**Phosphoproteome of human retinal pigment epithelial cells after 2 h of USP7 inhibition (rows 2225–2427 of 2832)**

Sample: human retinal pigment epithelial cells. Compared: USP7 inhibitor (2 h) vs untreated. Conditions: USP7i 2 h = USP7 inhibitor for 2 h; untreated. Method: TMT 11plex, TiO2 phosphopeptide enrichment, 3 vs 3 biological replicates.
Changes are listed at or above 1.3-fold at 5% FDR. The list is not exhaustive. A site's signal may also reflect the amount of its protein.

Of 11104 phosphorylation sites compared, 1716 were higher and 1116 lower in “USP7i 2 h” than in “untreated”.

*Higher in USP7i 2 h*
• RANBP2 S1509 – E3 SUMO-protein ligase RanBP2 [P49792]: 1.5×, 3/3 agree
• ARHGAP1 S27 – Rho GTPase-activating protein 1 [Q07960]: 1.5×, 3/3 agree
• PPP1R12A S618 – Protein phosphatase 1 regulatory subunit 12A [O14974]: 1.5×, 3/3 agree
• CEP170 S1273 – Centrosomal protein of 170 kDa [Q5SW79]: 1.5×, 3/3 agree
• CEP170/PLIN5 S1162 – Centrosomal protein of 170 kDa [Q5SW79]: 1.5×, 3/3 agree
• PAICS S27 – Bifunctional phosphoribosylaminoimidazole carboxylase/phosphoribosylaminoimidazole succinocarboxamide synthetase [P22234]: 1.5×, 3/3 agree
• SRSF6 S92 – Serine/arginine-rich splicing factor 6 [Q13247]: 1.5×, 3/3 agree
• CDC25C S168 – M-phase inducer phosphatase 3 [P30307]: 1.5×, 3/3 agree
• SLC20A2 S268 – Sodium-dependent phosphate transporter 2 [Q08357]: 1.5×, 3/3 agree
• GBF1 S1345 – Golgi-specific brefeldin A-resistance guanine nucleotide exchange factor 1 [Q92538]: 1.5×, 3/3 agree
• PI4KA S256 – Phosphatidylinositol 4-kinase alpha [P42356]: 1.5×, 3/3 agree
• MFSD6 S644 – Major facilitator superfamily domain-containing protein 6 [Q6ZSS7]: 1.5×, 3/3 agree
• SNW1 S518 – SNW domain-containing protein 1 [Q13573]: 1.5×, 3/3 agree
• SVIL S1120 – Supervillin [O95425]: 1.5×, 3/3 agree
• CLASP2 S596 – CLIP-associating protein 2 [O75122]: 1.5×, 3/3 agree
• SUGP1 S409 – SURP and G-patch domain-containing protein 1 [Q8IWZ8]: 1.5×, 3/3 agree
• HSPB1 S65 – Heat shock protein beta-1 [P04792]: 1.5×, 3/3 agree
• BNC2 T519 – Zinc finger protein basonuclin-2 [Q6ZN30]: 1.5×, 3/3 agree
• PEAK1 S701 – Inactive tyrosine-protein kinase PEAK1 [Q9H792]: 1.5×, 3/3 agree
• EIF4ENIF1 S115 – Eukaryotic translation initiation factor 4E transporter [Q9NRA8]: 1.5×, 3/3 agree
• CTNND1 S252 – Catenin delta-1 [O60716]: 1.5×, 3/3 agree
• HSPB1 S83 – Heat shock protein beta-1 [P04792]: 1.5×, 3/3 agree
• PLEC T3785 – Plectin [Q15149]: 1.5×, 3/3 agree
• COG1 S959 – Conserved oligomeric Golgi complex subunit 1 [Q8WTW3]: 1.5×, 3/3 agree
• TUBA1B/TUBA1A/TUBA3D/… S48 – Tubulin alpha-1B chain [P68363]: 1.5×, 3/3 agree
• PPP1R13L S292 – RelA-associated inhibitor [Q8WUF5]: 1.5×, 3/3 agree
• RASAL2 S838 and/or S841 – Ras GTPase-activating protein nGAP [Q9UJF2]: 1.5×, 3/3 agree
• PAICS T238 – Bifunctional phosphoribosylaminoimidazole carboxylase/phosphoribosylaminoimidazole succinocarboxamide synthetase [P22234]: 1.5×, 3/3 agree
• MRC2 S1456 – C-type mannose receptor 2 [Q9UBG0]: 1.5×, 3/3 agree
• NUP214 S657 – Nuclear pore complex protein Nup214 [P35658]: 1.5×, 3/3 agree
• XPR1 T690 – Solute carrier family 53 member 1 [Q9UBH6]: 1.5×, 3/3 agree
• MAP4 S507 – Microtubule-associated protein 4 [P27816]: 1.5×, 3/3 agree
• TAGLN S16 – Transgelin [Q01995]: 1.5×, 3/3 agree
• IMMT S103 – MICOS complex subunit MIC60 [Q16891]: 1.5×, 3/3 agree
• MARCKSL1 S151 – MARCKS-related protein [P49006]: 1.5×, 3/3 agree
• LIMD1 S233 – LIM domain-containing protein 1 [Q9UGP4]: 1.5×, 3/3 agree
• RPL27A S68 – Large ribosomal subunit protein uL15 [P46776]: 1.5×, 3/3 agree
• CNN3/CNN2 S13 – Calponin-3 [Q15417]: 1.5×, 3/3 agree
• MAP1B S1782 – Microtubule-associated protein 1B [P46821]: 1.5×, 3/3 agree
• CBX6 S301 – Chromobox protein homolog 6 [O95503]: 1.5×, 3/3 agree
• MAP1B S1427 – Microtubule-associated protein 1B [P46821]: 1.5×, 3/3 agree
• MAPK3 Y204 – Mitogen-activated protein kinase 3 [P27361]: 1.5×, 3/3 agree
• RNF169 S403 – E3 ubiquitin-protein ligase RNF169 [Q8NCN4]: 1.5×, 3/3 agree
• PLEKHA5 S930 – Pleckstrin homology domain-containing family A member 5 [Q9HAU0]: 1.5×, 3/3 agree
• LUZP1 S573 – Leucine zipper protein 1 [Q86V48]: 1.5×, 3/3 agree
• MRFAP1L2 S21 – MORF4 family associated protein 1 like 2 [B2RBV5]: 1.5×, 3/3 agree
• PAK4 S167 – Serine/threonine-protein kinase PAK 4 [O96013]: 1.5×, 3/3 agree
• SLC35F6 S371 – Solute carrier family 35 member F6 [Q8N357]: 1.5×, 3/3 agree
• TOP2B S1581 – DNA topoisomerase 2-beta [Q02880]: 1.5×, 3/3 agree
• TLN1 S405 – Talin-1 [Q9Y490]: 1.5×, 3/3 agree
• HLCS S83 – Biotin--protein ligase [P50747]: 1.5×, 3/3 agree
• TBK1 S716 – Serine/threonine-protein kinase TBK1 [Q9UHD2]: 1.5×, 3/3 agree
• TRIOBP S1949 – TRIO and F-actin-binding protein [Q9H2D6]: 1.5×, 3/3 agree
• IRF2BP2 S243 – Interferon regulatory factor 2-binding protein 2 [Q7Z5L9]: 1.5×, 3/3 agree
• COASY S507 – Bifunctional coenzyme A synthase [Q13057]: 1.5×, 3/3 agree
• ATP5IF1 S63 – ATPase inhibitor, mitochondrial [Q9UII2]: 1.5×, 3/3 agree
• SLC12A4 S964 – Solute carrier family 12 member 4 [Q9UP95]: 1.5×, 3/3 agree
• PPP1R12A S995 – Protein phosphatase 1 regulatory subunit 12A [O14974]: 1.5×, 3/3 agree
• RIF1 S2196 – Telomere-associated protein RIF1 [Q5UIP0]: 1.5×, 3/3 agree
• MACF1 S6967 – Microtubule-actin cross-linking factor 1, isoforms 1/2/3/4/5 [Q9UPN3]: 1.5×, 3/3 agree
• MAPK1 Y187 – Mitogen-activated protein kinase 1 [P28482]: 1.5×, 3/3 agree
• MAP1B S1443 – Microtubule-associated protein 1B [P46821]: 1.5×, 3/3 agree
• DIS3 S634 – Exosome complex exonuclease RRP44 [Q9Y2L1]: 1.5×, 3/3 agree
• CCDC9 S386 – Coiled-coil domain-containing protein 9 [Q9Y3X0]: 1.5×, 3/3 agree
• TMEM184B S390 – Transmembrane protein 184B [Q9Y519]: 1.5×, 3/3 agree
• PCF11 S777 – Pre-mRNA cleavage complex 2 protein Pcf11 [O94913]: 1.5×, 3/3 agree
• MEPCE T213 – 7SK snRNA methylphosphate capping enzyme [Q7L2J0]: 1.5×, 3/3 agree
• BAG3 S279 – BAG family molecular chaperone regulator 3 [O95817]: 1.5×, 3/3 agree
• SYNC S26 – Syncoilin [Q9H7C4]: 1.5×, 3/3 agree
• SRRM2 S846 – Serine/arginine repetitive matrix protein 2 [Q9UQ35]: 1.5×, 3/3 agree
• INF2 S589 – Inverted formin-2 [Q27J81]: 1.5×, 3/3 agree
• F11R S287 – Junctional adhesion molecule A [Q9Y624]: 1.5×, 3/3 agree
• GCN1 S786 – Stalled ribosome sensor GCN1 [Q92616]: 1.4×, 3/3 agree
• SQSTM1 S207 – Sequestosome-1 [Q13501]: 1.4×, 3/3 agree
• PKN1 S374 – Serine/threonine-protein kinase N1 [Q16512]: 1.4×, 3/3 agree
• GPKOW S42 – G-patch domain and KOW motifs-containing protein [Q92917]: 1.4×, 3/3 agree
• ITSN1 S978 – Intersectin-1 [Q15811]: 1.4×, 3/3 agree
• PLEKHA5 S937 – Pleckstrin homology domain-containing family A member 5 [Q9HAU0]: 1.4×, 3/3 agree
• IGF2R S2484 – Cation-independent mannose-6-phosphate receptor [P11717]: 1.4×, 3/3 agree
• GIGYF2 S201 – GRB10-interacting GYF protein 2 [Q6Y7W6]: 1.4×, 3/3 agree
• GTF2I S412 – General transcription factor II-I [P78347]: 1.4×, 3/3 agree
• COTL1 T141 – Coactosin-like protein [Q14019]: 1.4×, 3/3 agree
• ZCCHC9 S28 – Zinc finger CCHC domain-containing protein 9 [Q8N567]: 1.4×, 3/3 agree
• DNTTIP2 T232 – Deoxynucleotidyltransferase terminal-interacting protein 2 [Q5QJE6]: 1.4×, 3/3 agree
• MYO9B S1290 – Unconventional myosin-IXb [Q13459]: 1.4×, 3/3 agree
• L3MBTL3 S670 – Lethal(3)malignant brain tumor-like protein 3 [Q96JM7]: 1.4×, 3/3 agree
• CAD S1407 – Multifunctional protein CAD [P27708]: 1.4×, 3/3 agree
• WNK1 S170 – Serine/threonine-protein kinase WNK1 [Q9H4A3]: 1.4×, 3/3 agree
• CIC S1630 – Protein capicua homolog [Q96RK0]: 1.4×, 3/3 agree
• SQSTM1 S277 – Sequestosome-1 [Q13501]: 1.4×, 3/3 agree
• LRCH4 S64 – Leucine-rich repeat and calponin homology domain-containing protein 4 [O75427]: 1.4×, 3/3 agree
• MEF2D S121 – Myocyte-specific enhancer factor 2D [Q14814]: 1.4×, 3/3 agree
• MAP1A T504 – Microtubule-associated protein 1A [P78559]: 1.4×, 3/3 agree
• MEPCE S217 – 7SK snRNA methylphosphate capping enzyme [Q7L2J0]: 1.4×, 3/3 agree
• TRRAP S2054 – Transformation/transcription domain-associated protein [Q9Y4A5]: 1.4×, 3/3 agree
• MAP1B S1486 – Microtubule-associated protein 1B [P46821]: 1.4×, 3/3 agree
• AKAP11 S448 – A-kinase anchor protein 11 [Q9UKA4]: 1.4×, 3/3 agree
• PMS2/PMS2P1 S6 – Mismatch repair endonuclease PMS2 [P54278]: 1.4×, 3/3 agree
• CHCHD6 S13 – MICOS complex subunit MIC25 [Q9BRQ6]: 1.4×, 3/3 agree
• SAMHD1 S6 – Deoxynucleoside triphosphate triphosphohydrolase SAMHD1 [Q9Y3Z3]: 1.4×, 3/3 agree
• ZMYND8 S425 – MYND-type zinc finger-containing chromatin reader ZMYND8 [Q9ULU4]: 1.4×, 3/3 agree
• ZFP36L1 S54 – mRNA decay activator protein ZFP36L1 [Q07352]: 1.4×, 3/3 agree
• PPP1R13L S158 – RelA-associated inhibitor [Q8WUF5]: 1.4×, 3/3 agree
• ASPSCR1 S502 – Tether containing UBX domain for GLUT4 [Q9BZE9]: 1.4×, 3/3 agree
• CTTN S405 – Src substrate cortactin [Q14247]: 1.4×, 3/3 agree
• DCK S15 – Deoxycytidine kinase [P27707]: 1.4×, 3/3 agree
• RAI14 S293 – Ankycorbin [Q9P0K7]: 1.4×, 3/3 agree
• NOP56 S511 – Nucleolar protein 56 [O00567]: 1.4×, 3/3 agree
• HSPA4 S76 – Heat shock 70 kDa protein 4 [P34932]: 1.4×, 3/3 agree
• ARHGAP5 S1202 – Rho GTPase-activating protein 5 [Q13017]: 1.4×, 3/3 agree
• PARP4 S1186 – Protein mono-ADP-ribosyltransferase PARP4 [Q9UKK3]: 1.4×, 3/3 agree
• SPNS1 T24 – Protein spinster homolog 1 [Q9H2V7]: 1.4×, 3/3 agree
• RBM5 S37 – RNA-binding protein 5 [P52756]: 1.4×, 3/3 agree
• ARHGEF17 S507 and/or S527 – Rho guanine nucleotide exchange factor 17 [Q96PE2]: 1.4×, 3/3 agree
• RPGR S961 – X-linked retinitis pigmentosa GTPase regulator [Q92834]: 1.4×, 3/3 agree
• BCL2L13 S426 – Bcl-2-like protein 13 [Q9BXK5]: 1.4×, 3/3 agree
• KMT2A S2938 – Histone-lysine N-methyltransferase 2A [Q03164]: 1.4×, 3/3 agree
• GATAD2A T20 – Transcriptional repressor p66-alpha [Q86YP4]: 1.4×, 3/3 agree
• TNS3 S418 – Tensin-3 [Q68CZ2]: 1.4×, 3/3 agree
• ETV5 S248 – ETS translocation variant 5 [P41161]: 1.4×, 3/3 agree
• MAP7D1 S722 – MAP7 domain-containing protein 1 [Q3KQU3]: 1.4×, 3/3 agree
• ERCC6L T1063 – DNA excision repair protein ERCC-6-like [Q2NKX8]: 1.4×, 3/3 agree
• WASHC2A/WASHC2C S352 – WASH complex subunit 2A [Q641Q2]: 1.4×, 3/3 agree
• NPAT S1299 – Protein NPAT [Q14207]: 1.4×, 3/3 agree
• RECQL S636 – ATP-dependent DNA helicase Q1 [P46063]: 1.4×, 3/3 agree
• CEP43 T169 – Centrosomal protein 43 [O95684]: 1.4×, 3/3 agree
• SND1 S781 – Staphylococcal nuclease domain-containing protein 1 [Q7KZF4]: 1.4×, 3/3 agree
• EIF4G1 S1231 – Eukaryotic translation initiation factor 4 gamma 1 [Q04637]: 1.4×, 3/3 agree
• EPHA2 S892 – Ephrin type-A receptor 2 [P29317]: 1.4×, 3/3 agree
• DYNC1LI1 S510 – Cytoplasmic dynein 1 light intermediate chain 1 [Q9Y6G9]: 1.4×, 3/3 agree
• RPL13 S77 – Large ribosomal subunit protein eL13 [P26373]: 1.4×, 3/3 agree
• KCTD12 S200 – BTB/POZ domain-containing protein KCTD12 [Q96CX2]: 1.4×, 3/3 agree
• ARHGEF2 S143 – Rho guanine nucleotide exchange factor 2 [Q92974]: 1.4×, 3/3 agree
• TBC1D10B T148 – TBC1 domain family member 10B [Q4KMP7]: 1.4×, 3/3 agree
• SERBP1 S330 – SERPINE1 mRNA-binding protein 1 [Q8NC51]: 1.4×, 3/3 agree
• PA2G4 T386 – Proliferation-associated protein 2G4 [Q9UQ80]: 1.4×, 3/3 agree
• PRXL2C S12 – Peroxiredoxin-like 2C [Q7RTV5]: 1.4×, 3/3 agree
• GMIP S256 – GEM-interacting protein [Q9P107]: 1.4×, 3/3 agree
• NHSL3 S72 – NHS-like protein 3 [Q9P206]: 1.4×, 3/3 agree
• CCNB2 T8 – G2/mitotic-specific cyclin-B2 [O95067]: 1.4×, 3/3 agree
• STMN1 S25 – Stathmin [P16949]: 1.4×, 3/3 agree
• FERMT2 S159 – Fermitin family homolog 2 [Q96AC1]: 1.4×, 3/3 agree
• NEK4 S340 – Serine/threonine-protein kinase Nek4 [P51957]: 1.4×, 3/3 agree
• CTDSPL2 S9 – CTD small phosphatase-like protein 2 [Q05D32]: 1.4×, 3/3 agree
• PRRC2C S395 – Protein PRRC2C [Q9Y520]: 1.4×, 3/3 agree
• BTF3 S201 – Transcription factor BTF3 [P20290]: 1.4×, 3/3 agree
• MAP2 S1353 – Microtubule-associated protein 2 [P11137]: 1.4×, 3/3 agree
• ABL2 T815 – Tyrosine-protein kinase ABL2 [P42684]: 1.4×, 3/3 agree
• KDM2A S558 – Lysine-specific demethylase 2A [Q9Y2K7]: 1.4×, 3/3 agree
• PPP1R18 T199 – Phostensin [Q6NYC8]: 1.4×, 3/3 agree
• ZC3H3 S383 – Zinc finger CCCH domain-containing protein 3 [Q8IXZ2]: 1.4×, 3/3 agree
• HNRNPA1 S199 – Heterogeneous nuclear ribonucleoprotein A1 [P09651]: 1.4×, 3/3 agree
• ELP4 T39 – Elongator complex protein 4 [Q96EB1]: 1.4×, 3/3 agree
• RBM10 S797 – RNA-binding protein 10 [P98175]: 1.4×, 3/3 agree
• SLC2A1 S473 – Solute carrier family 2, facilitated glucose transporter member 1 [P11166]: 1.4×, 3/3 agree
• ARHGAP12 S165 – Rho GTPase-activating protein 12 [Q8IWW6]: 1.4×, 3/3 agree
• EIF4G1 S1185 – Eukaryotic translation initiation factor 4 gamma 1 [Q04637]: 1.4×, 3/3 agree
• CTNND1 S349 – Catenin delta-1 [O60716]: 1.4×, 3/3 agree
• HNRNPK S379 – Heterogeneous nuclear ribonucleoprotein K [P61978]: 1.4×, 3/3 agree
• HDGFL2 S454 – Hepatoma-derived growth factor-related protein 2 [Q7Z4V5]: 1.4×, 3/3 agree
• ARHGAP12 S617 – Rho GTPase-activating protein 12 [Q8IWW6]: 1.4×, 3/3 agree
• C11orf68 S276 – UPF0696 protein C11orf68 [Q9H3H3]: 1.4×, 3/3 agree
• MRE11 S649 – Double-strand break repair protein MRE11 [P49959]: 1.4×, 3/3 agree
• ARAP1 S1419 – Arf-GAP with Rho-GAP domain, ANK repeat and PH domain-containing protein 1 [Q96P48]: 1.4×, 3/3 agree
• ATG2A S403 – Autophagy-related protein 2 homolog A [Q2TAZ0]: 1.4×, 3/3 agree
• SPART S58 – Spartin [Q8N0X7]: 1.4×, 3/3 agree
• SEPTIN10 S28 – Septin-10 [Q9P0V9]: 1.4×, 3/3 agree
• CALD1 T788 – Caldesmon [Q05682]: 1.4×, 3/3 agree
• NAV1 S90 – Neuron navigator 1 [Q8NEY1]: 1.4×, 3/3 agree
• DNM1L S616 – Dynamin-1-like protein [O00429]: 1.4×, 3/3 agree
• RIC1 T992 – Guanine nucleotide exchange factor subunit RIC1 [Q4ADV7]: 1.4×, 3/3 agree
• VIM S39 – Vimentin [P08670]: 1.4×, 3/3 agree
• ARGLU1 S93 – Arginine and glutamate-rich protein 1 [Q9NWB6]: 1.4×, 3/3 agree
• SYNM S1181 – Synemin [O15061]: 1.4×, 3/3 agree
• MTCL1 S43 – Microtubule cross-linking factor 1 [Q9Y4B5]: 1.4×, 3/3 agree
• WDR33 T1166 – pre-mRNA 3' end processing protein WDR33 [Q9C0J8]: 1.4×, 3/3 agree
• MYH10 S1939 – Myosin-10 [P35580]: 1.4×, 3/3 agree
• RBM10 S845 – RNA-binding protein 10 [P98175]: 1.4×, 3/3 agree
• HNRNPK T39 – Heterogeneous nuclear ribonucleoprotein K [P61978]: 1.4×, 3/3 agree
• SRGAP2 S691 – SLIT-ROBO Rho GTPase-activating protein 2 [O75044]: 1.4×, 3/3 agree
• DIS3 S730 – Exosome complex exonuclease RRP44 [Q9Y2L1]: 1.4×, 3/3 agree
• FHOD1 S510 – FH1/FH2 domain-containing protein 1 [Q9Y613]: 1.4×, 3/3 agree
• BUB1 S459 – Mitotic checkpoint serine/threonine-protein kinase BUB1 [O43683]: 1.4×, 3/3 agree
• GIPC1 S225 – PDZ domain-containing protein GIPC1 [O14908]: 1.4×, 3/3 agree
• PSMF1 S153 – Proteasome inhibitor PI31 subunit [Q92530]: 1.4×, 3/3 agree
• CCDC9B S392 – Coiled-coil domain-containing protein 9B [Q6ZUT6]: 1.4×, 3/3 agree
• KIF18B S682 and/or S686 – Kinesin-like protein KIF18B [Q86Y91]: 1.4×, 3/3 agree
• STAU2 S440 – Double-stranded RNA-binding protein Staufen homolog 2 [Q9NUL3]: 1.4×, 3/3 agree
• CARMIL1 S1101 – F-actin-uncapping protein LRRC16A [Q5VZK9]: 1.4×, 3/3 agree
• MAP1B S1396 – Microtubule-associated protein 1B [P46821]: 1.4×, 3/3 agree
• EIF4B S498 – Eukaryotic translation initiation factor 4B [P23588]: 1.4×, 3/3 agree
• AHNAK T3716 – Neuroblast differentiation-associated protein AHNAK [Q09666]: 1.4×, 3/3 agree
• TJP1 T1281 – Tight junction protein 1 [Q07157]: 1.4×, 3/3 agree
• EPS8 S685 – Epidermal growth factor receptor kinase substrate 8 [Q12929]: 1.4×, 3/3 agree
• DOCK7 S24 – Dedicator of cytokinesis protein 7 [Q96N67]: 1.4×, 3/3 agree
• HNRNPD S190 – Heterogeneous nuclear ribonucleoprotein D0 [Q14103]: 1.4×, 3/3 agree
• MCM6 S13 – DNA replication licensing factor MCM6 [Q14566]: 1.4×, 3/3 agree
• EEF2 T59 – Elongation factor 2 [P13639]: 1.4×, 3/3 agree
• SLC7A11 T9 – Cystine/glutamate transporter [Q9UPY5]: 1.4×, 3/3 agree

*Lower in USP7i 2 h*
• HNRNPA3 S358 – Heterogeneous nuclear ribonucleoprotein A3 [P51991]: 1.3×, 3/3 agree
• SNX17 S336 – Sorting nexin-17 [Q15036]: 1.3×, 3/3 agree
• SMARCA1 S119 – SWI/SNF-related matrix-associated actin-dependent regulator of chromatin subfamily A member 1 [P28370]: 1.3×, 3/3 agree
• ECT2 T359 – Protein ECT2 [Q9H8V3]: 1.3×, 3/3 agree